== Oryctolagus cuniculus LRRC59 – Leucine rich repeat containing 59 ==

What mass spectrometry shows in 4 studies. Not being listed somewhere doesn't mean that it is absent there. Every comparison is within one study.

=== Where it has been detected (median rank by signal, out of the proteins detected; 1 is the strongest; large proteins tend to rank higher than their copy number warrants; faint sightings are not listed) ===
  liver	#400 of 800 (2 studies, 360 to 430)
  heart left ventricle	#1300 of 4300 (1 study)
  liver (Oryctolagus cuniculus with Rabbit haemorrhagic disease virus)	#710 of 1200 (1 study)